## I79_012132 (Talin-1) in Cricetulus griseus

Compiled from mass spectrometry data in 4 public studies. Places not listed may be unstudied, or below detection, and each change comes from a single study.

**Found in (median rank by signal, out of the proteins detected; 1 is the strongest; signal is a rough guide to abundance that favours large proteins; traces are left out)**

CHO-K1 cells [rank 220 of 4400 (3 studies, 130 to 270)]
CHO-K1GS cells [rank 880 of 4700 (1 study)]

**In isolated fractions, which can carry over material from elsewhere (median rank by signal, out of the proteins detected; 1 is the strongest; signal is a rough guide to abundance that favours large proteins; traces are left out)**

CHO cells, subcellular fractions pooled [rank 130 of 4600 (1 study)]